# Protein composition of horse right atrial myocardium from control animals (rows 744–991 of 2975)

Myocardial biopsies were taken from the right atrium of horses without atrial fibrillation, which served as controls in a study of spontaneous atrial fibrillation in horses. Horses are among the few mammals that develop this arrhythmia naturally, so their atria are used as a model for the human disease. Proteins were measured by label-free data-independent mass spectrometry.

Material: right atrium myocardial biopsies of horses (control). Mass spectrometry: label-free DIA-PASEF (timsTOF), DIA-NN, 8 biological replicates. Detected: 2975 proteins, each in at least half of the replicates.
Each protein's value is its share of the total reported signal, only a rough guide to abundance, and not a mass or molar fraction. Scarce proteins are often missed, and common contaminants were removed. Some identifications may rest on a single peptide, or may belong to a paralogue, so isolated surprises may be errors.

| symbol | description | amount (%) |
| --- | --- | --- |
| ETHE1 | ETHE1 persulfide dioxygenase | 0.015 |
| YWHAZ | Isoform of A0A9L0SRR1, Tyrosine 3-monooxygenase/tryptophan 5-monooxygenase activation protein zeta | 0.015 |
| SRSF3 | Isoform of A0A9L0T1R6, Uncharacterized protein | 0.015 |
| S100A10 | Isoform of A0A9L0TBL5, S100 calcium binding protein A10 | 0.015 |
| PDE12 | Phosphodiesterase 12 | 0.015 |
| QRSL1 | Isoform of A0A9L0SLP3, Glutaminyl-tRNA amidotransferase subunit QRSL1 | 0.015 |
| STRAP | Serine/threonine kinase receptor associated protein | 0.015 |
| DDAH2 | dimethylargininase | 0.015 |
| LOC102150337 | Inactive serine/threonine-protein kinase TEX14-like | 0.015 |
| CNN1 | Calponin 1 | 0.015 |
| RPS19 | Isoform of A0A5F5PLG3, Small ribosomal subunit protein eS19 | 0.015 |
| NDUFS8 | NADH:ubiquinone oxidoreductase core subunit S8 | 0.015 |
| LGALS3 | Galectin | 0.015 |
| RGN | Isoform of A0A9L0TQU8, Regucalcin | 0.015 |
| NHLRC2 | Isoform of A0A9L0QZZ4, NHL repeat containing 2 | 0.015 |
| COL15A1 | Isoform of F6Q947, Collagen type XV alpha 1 chain | 0.015 |
| MYH10 | Isoform of A0A9L0SC87, Myosin heavy chain 10 | 0.015 |
| KIF5B | Kinesin family member 5B | 0.015 |
| GCLC | Glutamate--cysteine ligase | 0.015 |
| MKI67 | FHA domain-containing protein | 0.015 |
| NID2 | Isoform of F6VYL1, Nidogen 2 | 0.015 |
| PPP2R1A | Isoform of A0A9L0RXT9, Protein phosphatase 2 scaffold subunit Aalpha | 0.015 |
| NACA | Isoform of F7DRP9, Uncharacterized protein | 0.015 |
| SERPINA3 | Isoform of F6ZLR1, Serpin family A member 3 | 0.015 |
| NFS1 | NFS1 cysteine desulfurase | 0.015 |
| ASPSCR1 | Isoform of A0A3Q2GTS7, ASPSCR1 tether for SLC2A4, UBX domain containing | 0.015 |
| A0A3Q2I4Y7 | Uncharacterized protein | 0.015 |
| NAA15 | N-alpha-acetyltransferase 15, NatA auxiliary subunit | 0.015 |
| HEBP2 | Heme binding protein 2 | 0.015 |
| LYPLAL1 | Lysophospholipase like 1 | 0.015 |
| CPB2 | Isoform of A0A5F5PLV2, Carboxypeptidase B2 | 0.014 |
| HNRNPH3 | Heteroous nuclear ribonucleoprotein H3 | 0.014 |
| UBA1 | Ubiquitin like modifier activating enzyme 1 | 0.014 |
| NAPG | Isoform of A0A9L0TM43, NSF attachment protein gamma | 0.014 |
| ANP32A | Isoform of A0A3Q2HNB9, Uncharacterized protein | 0.014 |
| PSMD11 | Isoform of F7C5G3, Proteasome 26S subunit, non-ATPase 11 | 0.014 |
| PGLS | 6-phosphogluconolactonase | 0.014 |
| ASRGL1 | Isoaspartyl peptidase/L-asparaginase | 0.014 |
| SLC25A6 | ADP/ATP translocase | 0.014 |
| CCT5 | T-complex protein 1 subunit epsilon | 0.014 |
| PSMB3 | Proteasome 20S subunit beta 3 | 0.014 |
| LOC100057212 | Isoform of A0A3Q2I9E3, NADP-dependent oxidoreductase domain-containing protein | 0.014 |
| CTH | Cystathionine gamma-lyase | 0.014 |
| RPS8 | 40S ribosomal protein S8 | 0.014 |
| RHOA | Ras homolog family member A | 0.014 |
| MYH9 | Isoform of A0A3Q2IBX2, Myosin heavy chain 9 | 0.014 |
| RPSA | Ribosomal protein SA | 0.014 |
| TNXB | Tenascin XB | 0.014 |
| SYNM | Isoform of A0A9L0S1K2, Synemin | 0.014 |
| HNRNPU | Heteroous nuclear ribonucleoprotein U | 0.014 |
| EPB41L3 | Isoform of A0A5F5PL53, Erythrocyte membrane protein band 4.1 like 3 | 0.014 |
| COL4A2 | Isoform of F6Q0M8, Collagen type IV alpha 2 chain | 0.014 |
| TTL | Isoform of A0A3Q2H665, Tubulin tyrosine ligase | 0.014 |
| HNMT | Histamine N-methyltransferase | 0.014 |
| SLC25A12 | Isoform of F6Z6J3, Solute carrier family 25 member 12 | 0.014 |
| NUDT2 | Isoform of F6ZSS7, Nudix hydrolase 2 | 0.014 |
| S100A13 | Isoform of F6YZ13, S100 calcium binding protein A13 | 0.014 |
| MRPL58 | Mitochondrial ribosomal protein L58 | 0.014 |
| RAB1B | Isoform of A0A9L0SHZ8, RAB1B, member RAS oncogene family | 0.014 |
| A0A9L0S923 | Ig-like domain-containing protein | 0.014 |
| SH3KBP1 | SH3 domain containing kinase binding protein 1 | 0.014 |
| ITIH4 | Inter-alpha-trypsin inhibitor heavy chain 4 | 0.014 |
| SEPTIN8 | Isoform of A0A3Q2HEY8, Septin 8 | 0.014 |
| A0A9L0RZX4 | Cytochrome c oxidase subunit 6B1 | 0.014 |
| SEC13 | Isoform of A0A9L0SB37, SEC13 homolog, nuclear pore and COPII coat complex component | 0.014 |
| PTRHD1 | Isoform of F6QFM8, Peptidyl-tRNA hydrolase domain containing 1 | 0.014 |
| RBP4 | Retinol-binding protein 4 | 0.014 |
| FLNB | Filamin B | 0.013 |
| RAB5B | RAB5B, member RAS onco family | 0.013 |
| IBA57 | Iron-sulfur cluster assembly factor IBA57 | 0.013 |
| CANX | Isoform of F6SPH9, Calnexin | 0.013 |
| MFAP5 | Isoform of A0A3Q2IA64, Microfibril associated protein 5 | 0.013 |
| ASPH | Isoform of A0A3Q2LSJ6, Aspartate beta-hydroxylase | 0.013 |
| PA2G4 | Proliferation-associated 2G4 | 0.013 |
| G6PD | Glucose-6-phosphate 1-dehydrogenase | 0.013 |
| CLPP | ATP-dependent Clp protease proteolytic subunit | 0.013 |
| LOC100054601 | Xanthine dehydrogenase/oxidase | 0.013 |
| ME2 | Malic enzyme 2 | 0.013 |
| GAA | Isoform of F6W5W1, Alpha glucosidase | 0.013 |
| GUK1 | Isoform of A0A3Q2GWY9, guanylate kinase | 0.013 |
| CACNA1S | Isoform of A0A9L0TDV1, Calcium voltage-gated channel subunit alpha1 S | 0.013 |
| CCT8 | Isoform of A0A9L0T8Z9, T-complex protein 1 subunit theta | 0.013 |
| CHCHD3 | Isoform of A0A3Q2IFZ3, Coiled-coil-helix-coiled-coil-helix domain containing 3 | 0.013 |
| HOOK3 | Hook microtubule tethering protein 3 | 0.013 |
| PPIB | Peptidyl-prolyl cis-trans isomerase | 0.013 |
| RO60 | Ro60, Y RNA binding protein | 0.013 |
| TXNDC5 | Isoform of F7CZH3, Thioredoxin domain containing 5 | 0.013 |
| GMPPA | GDP-mannose pyrophosphorylase A | 0.013 |
| PDP1 | Isoform of A0A5F5PN82, Pyruvate dehydrogenase phosphatase catalytic subunit 1 | 0.013 |
| ILF3 | Isoform of F6QJC7, Interleukin enhancer binding factor 3 | 0.013 |
| PPP2R2A | Isoform of F6UHP9, Serine/threonine-protein phosphatase 2A 55 kDa regulatory subunit B | 0.013 |
| POFUT1 | Protein O-fucosyltransferase 1 | 0.013 |
| XIRP1 | Xin actin binding repeat containing 1 | 0.013 |
| DPH6 | Isoform of A0A9L0SAG8, Diphthine--ammonia ligase | 0.013 |
| EPM2AIP1 | EPM2A interacting protein 1 | 0.013 |
| RNASE4 | Isoform of F7ATC2, Ribonuclease A B1 | 0.013 |
| FGF1 | Isoform of A0A9L0TN35, Fibroblast growth factor 1 | 0.013 |
| NIF3L1 | NGG1 interacting factor 3 like 1 | 0.013 |
| HSCB | Isoform of A0A9L0RZU4, HscB mitochondrial iron-sulfur cluster cochaperone | 0.013 |
| PRPS2 | Isoform of F6XCZ2, Phosphoribosyl pyrophosphate synthetase 2 | 0.013 |
| CAVIN2 | Caveolae associated protein 2 | 0.012 |
| PGM2 | Phosphoglucomutase 2 | 0.012 |
| BGN | Biglycan | 0.012 |
| NARS1 | asparagine--tRNA ligase | 0.012 |
| TATDN1 | Isoform of F7B773, TatD DNase domain containing 1 | 0.012 |
| AASS | Isoform of F6Q1I3, Aminoadipate-semialdehyde synthase | 0.012 |
| LRG1 | Leucine rich alpha-2-glycoprotein 1 | 0.012 |
| ANXA7 | Isoform of A0A5F5PP70, Annexin | 0.012 |
| HSP90B1 | Isoform of A0A9L0T291, Heat shock protein 90 beta family member 1 | 0.012 |
| HMGB2 | High mobility group box 2 | 0.012 |
| UBA3 | NEDD8-activating enzyme E1 catalytic subunit | 0.012 |
| CTSC | dipeptidyl-peptidase I | 0.012 |
| CSDC2 | Cold shock domain containing C2 | 0.012 |
| PLS3 | Isoform of A0A3Q2ICA0, Plastin 3 | 0.012 |
| SIAE | Sialic acid acetylesterase | 0.012 |
| PLPBP | Pyridoxal phosphate homeostasis protein | 0.012 |
| BLMH | Bleomycin hydrolase | 0.012 |
| PURA | Isoform of A0A9L0R161, Purine rich element binding protein A | 0.012 |
| PABPC4 | Isoform of F6Z154, Polyadenylate-binding protein | 0.012 |
| FOLR2 | Folate receptor beta | 0.012 |
| LRPAP1 | LDL receptor related protein associated protein 1 | 0.012 |
| TRMO | tRNA methyltransferase O | 0.012 |
| PSMA4 | Isoform of F6Z688, Proteasome 20S subunit alpha 4 | 0.012 |
| AK3 | GTP:AMP phosphotransferase AK3, mitochondrial | 0.012 |
| MCTS1 | Malignant T-cell-amplified sequence | 0.012 |
| SAT2 | Spermidine/spermine N1-acetyltransferase family member 2 | 0.012 |
| BCKDHA | Isoform of F6REC8, Branched chain keto acid dehydrogenase E1 subunit alpha | 0.012 |
| LOC100052533 | PrdX deacylase domain-containing protein 1 | 0.012 |
| NCEH1 | Isoform of A0A9L0TJC2, Neutral cholesterol ester hydrolase 1 | 0.012 |
| ACLY | Isoform of A0A3Q2HPV4, ATP-citrate synthase | 0.012 |
| OGDHL | Isoform of A0A3Q2H7S8, oxoglutarate dehydrogenase (succinyl-transferring) | 0.012 |
| RPS21 | 40S ribosomal protein S21 | 0.012 |
| TACO1 | Translational activator of cytochrome c oxidase I | 0.012 |
| RNLS | Renalase, FAD dependent amine oxidase | 0.012 |
| NSFL1C | Isoform of F7E2S8, NSFL1 cofactor | 0.012 |
| ANK3 | Ankyrin 3 | 0.012 |
| CPNE3 | Isoform of A0A3Q2I5V1, Copine 3 | 0.012 |
| DHDH | Isoform of F7C081, Dihydrodiol dehydrogenase | 0.012 |
| APOA2 | Apolipoprotein A-II | 0.012 |
| RBPMS | Isoform of A0A3Q2GU43, RNA binding protein, mRNA processing factor | 0.012 |
| COQ5 | 2-methoxy-6-polyprenyl-1,4-benzoquinol methylase, mitochondrial | 0.012 |
| EEF1B2 | Isoform of F6X756, Eukaryotic translation elongation factor 1 beta 2 | 0.012 |
| PFN2 | Profilin | 0.012 |
| ANP32E | Isoform of A0A9L0S1G9, Acidic leucine-rich nuclear phosphoprotein 32 family member | 0.012 |
| MPST | Isoform of A0A9L0RW88, Sulfurtransferase | 0.012 |
| ACTN4 | Isoform of A0A3Q2GVL2, Actinin alpha 4 | 0.012 |
| LMAN1 | Isoform of F6WCE5, Lectin, mannose binding 1 | 0.012 |
| NAXD | Isoform of A0A9L0TIJ1, NAD(P)HX dehydratase | 0.011 |
| SND1 | Isoform of F6PZ47, Staphylococcal nuclease domain-containing protein | 0.011 |
| LOC100062369 | Enoyl reductase (ER) domain-containing protein | 0.011 |
| CD5L | Isoform of A0A9L0TP99, CD5 molecule like | 0.011 |
| FASN | Isoform of F7DDN1, Fatty acid synthase | 0.011 |
| LONP1 | Isoform of F7CA98, Lon peptidase 1, mitochondrial | 0.011 |
| PSMC2 | Proteasome 26S subunit, ATPase 2 | 0.011 |
| BANF1 | BAF nuclear assembly factor 1 | 0.011 |
| SCRN2 | Secernin 2 | 0.011 |
| HIGD1A | HIG1 hypoxia inducible domain family member 1A | 0.011 |
| MYOM3 | Myomesin 3 | 0.011 |
| AOC3 | Amine oxidase | 0.011 |
| MAP4 | Microtubule-associated protein | 0.011 |
| IQGAP1 | IQ motif containing GTPase activating protein 1 | 0.011 |
| PSMC6 | Proteasome 26S subunit, ATPase 6 | 0.011 |
| EFEMP1 | EGF containing fibulin extracellular matrix protein 1 | 0.011 |
| HSD17B8 | Hydroxysteroid 17-beta dehydrogenase 8 | 0.011 |
| BCKDHB | Isoform of A0A9L0SWD4, Branched chain keto acid dehydrogenase E1 subunit beta | 0.011 |
| MSRB2 | Isoform of F6SG40, Peptide-methionine (R)-S-oxide reductase | 0.011 |
| ATOSA | Isoform of A0A3Q2IA87, Atos homolog A | 0.011 |
| LOC100059021 | Large ribosomal subunit protein uL11 | 0.011 |
| PRPSAP1 | Phosphoribosyl pyrophosphate synthetase associated protein 1 | 0.011 |
| F6WJI6 | Ig-like domain-containing protein | 0.011 |
| PSMD13 | Isoform of A0A5F5PPJ1, 26S proteasome non-ATPase regulatory subunit 13 | 0.011 |
| SCRN1 | Secernin 1 | 0.011 |
| TPP2 | Isoform of A0A3Q2KK21, Tripeptidyl-peptidase 2 | 0.011 |
| RPL7 | Ribosomal protein L7 | 0.011 |
| COL1A1 | Isoform of A0A9L0RB71, Collagen type I alpha 1 chain | 0.011 |
| EPN2 | Isoform of A0A3Q2IB78, Epsin 2 | 0.011 |
| NT5DC1 | Isoform of A0A9L0SP37, 5'-nucleotidase domain containing 1 | 0.011 |
| TLN1 | Talin 1 | 0.011 |
| PCP4L1 | Purkinje cell protein 4 like 1 | 0.011 |
| PSMB7 | Proteasome 20S subunit beta 7 | 0.011 |
| PSMD3 | Isoform of A0A9L0TMZ7, Proteasome 26S subunit, non-ATPase 3 | 0.011 |
| ARPC3 | Actin-related protein 2/3 complex subunit 3 | 0.011 |
| PSMC3 | Proteasome 26S subunit, ATPase 3 | 0.011 |
| VAPA | Isoform of A0A3Q2H6V0, VAMP associated protein A | 0.011 |
| PIN1 | Isoform of A0A9L0SFZ6, Peptidyl-prolyl cis-trans isomerase | 0.011 |
| PSMD4 | Proteasome 26S subunit ubiquitin receptor, non-ATPase 4 | 0.011 |
| SEPTIN2 | Septin 2 | 0.011 |
| PPP1R3A | Isoform of A0A5F5Q4B8, Protein phosphatase 1 regulatory subunit 3A | 0.011 |
| MRPS30 | Isoform of F6WZL8, Mitochondrial ribosomal protein S30 | 0.011 |
| ARSA | Arylsulfatase A | 0.011 |
| CLIC1 | Chloride intracellular channel protein | 0.011 |
| KYAT3 | Isoform of A0A3Q2IFA4, Kynurenine aminotransferase 3 | 0.011 |
| EIF3A | Isoform of A0A9L0TM71, Eukaryotic translation initiation factor 3 subunit A | 0.011 |
| MT-ND5 | NADH-ubiquinone oxidoreductase chain 5 | 0.011 |
| LYPLA1 | Isoform of A0A3Q2I484, Lysophospholipase 1 | 0.011 |
| BPGM | Isoform of F7CB51, Bisphosphoglycerate mutase | 0.011 |
| PHKA1 | Phosphorylase b kinase regulatory subunit | 0.011 |
| PTPN11 | Isoform of A0A9L0TMN9, Protein tyrosine phosphatase non-receptor type 11 | 0.011 |
| PPID | Isoform of F7DFM9, Peptidylprolyl isomerase D | 0.011 |
| EEF1D | Isoform of A0A9L0TU59, Eukaryotic translation elongation factor 1 delta | 0.011 |
| FIS1 | Mitochondrial fission 1 protein | 0.011 |
| TSN | Isoform of A0A9L0TAU3, Translin | 0.011 |
| FBXO30 | F-box protein 30 | 0.011 |
| MRPL12 | Mitochondrial ribosomal protein L12 | 0.011 |
| ACSM5 | AMP-dependent synthetase/ligase domain-containing protein | 0.011 |
| KHSRP | KH-type splicing regulatory protein | 0.011 |
| ECM1 | Extracellular matrix protein 1 | 0.01 |
| LTF | Lactotransferrin | 0.01 |
| SNCG | Isoform of A0A9L0TEJ9, Synuclein gamma | 0.01 |
| DCTN2 | Isoform of A0A9L0T5N9, Dynactin subunit 2 | 0.01 |
| CST3 | Cystatin C | 0.01 |
| FKBP2 | Isoform of F6SMA2, FKBP prolyl isomerase 2 | 0.01 |
| SLC4A1 | Anion exchange protein | 0.01 |
| PSMC5 | Isoform of A0A3Q2LJS3, Proteasome 26S subunit, ATPase 5 | 0.01 |
| AFG3L2 | AFG3 like matrix AAA peptidase subunit 2 | 0.01 |
| AFP | Alpha-fetoprotein | 0.01 |
| GNPDA1 | Glucosamine-6-phosphate deaminase 1 | 0.01 |
| ADPRS | ADP-ribosylserine hydrolase | 0.01 |
| ATP6V1A | H(+)-transporting two-sector ATPase | 0.01 |
| SCRN3 | Secernin 3 | 0.01 |
| S100B | Protein S100 | 0.01 |
| RPS7 | 40S ribosomal protein S7 | 0.01 |
| RARS1 | Isoform of A0A9L0SLE7, Arginyl-tRNA synthetase 1 | 0.01 |
| PITHD1 | PITH domain containing 1 | 0.01 |
| GART | Trifunctional purine biosynthetic protein adenosine-3 | 0.01 |
| LANCL1 | LanC like glutathione S-transferase 1 | 0.01 |
| PSMA2 | Proteasome subunit alpha type | 0.01 |
| CBR4 | Carbonyl reductase 4 | 0.01 |
| AMT | Isoform of A0A5F5PNY2, Aminomethyltransferase | 0.01 |
| DHCR7 | 7-dehydrocholesterol reductase | 0.01 |
| CLEC3B | C-type lectin domain family 3 member B | 0.01 |
| PSAP | Isoform of F6YQM5, Prosaposin | 0.01 |
| PCYT2 | Isoform of F6QCD9, ethanolamine-phosphate cytidylyltransferase | 0.01 |
| FKBP4 | Isoform of A0A3Q2HX27, FKBP prolyl isomerase 4 | 0.01 |
| IGHE | Immunoglobulin heavy constant epsilon | 0.01 |
| COL6A1 | Collagen type VI alpha 1 chain | 0.01 |
| DDO | D-aspartate oxidase | 0.01 |
| GCAT | Isoform of A0A9L0SYX3, Aminotransferase class I/classII domain-containing protein | 0.01 |
| SLIRP | Isoform of A0A5F5PJ08, SRA stem-loop interacting RNA binding protein | 0.0099 |
| PSMC1 | Proteasome 26S subunit, ATPase 1 | 0.0099 |
| VPS8 | Isoform of A0A9L0R767, VPS8 subunit of CORVET complex | 0.0099 |
| PPME1 | Isoform of A0A9L0ST10, Protein phosphatase methylesterase 1 | 0.0099 |
| PCYOX1 | Prenylcysteine oxidase 1 | 0.0099 |
| ACP1 | Isoform of F6RLF4, Acid phosphatase 1 | 0.0099 |
| TBCA | Isoform of F6XV30, Tubulin-specific chaperone A | 0.0099 |
| LRPPRC | Isoform of F6YN63, Leucine rich pentatricopeptide repeat containing | 0.0099 |
| IGFBP3 | Insulin like growth factor binding protein 3 | 0.0099 |
| NDUFB3 | Isoform of F6UVC1, NADH:ubiquinone oxidoreductase subunit B3 | 0.0098 |